**Arabidopsis thaliana AGD12 (ADP-ribosylation factor GTPase-activating protein AGD12)**

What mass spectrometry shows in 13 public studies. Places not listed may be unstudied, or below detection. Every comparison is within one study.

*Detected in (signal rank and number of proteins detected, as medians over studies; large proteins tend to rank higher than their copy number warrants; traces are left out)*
  seedling [#2500 of 5000 (4 studies, 1700 to 4500)]
  root [#3100 of 4800 (3 studies, 2700 to 4400)]
  seed [#4600 of 7800 (1 study)]
  whole plant [#5400 of 8300 (2 studies, 4200 to 6600)]

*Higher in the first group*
  pNHP1 line vs wild type, in leaves of 28-day-old Arabidopsis thaliana plants: 1.9× (n=3)
  pNHP2 line vs wild type, in leaves of 28-day-old Arabidopsis thaliana plants: 2.6× (n=3)
  150 mM NaCl for 2 days vs untreated, in Col-0, in seedlings of Arabidopsis thaliana Col-0: 2.4× (n=3)
  nitrogen starvation vs control with nitrogen, in Arabidopsis thaliana Col-0 plants: 1.8× (n=4)
  nitrogen starvation vs control with nitrogen, in atg7 knockout, in Arabidopsis thaliana plants: 1.7× (n=4)

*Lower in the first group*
  var1-1 mutant vs wild type, under cold stress at 12 °C, in whole Arabidopsis thaliana plants: quantified only in WT cold (n=3)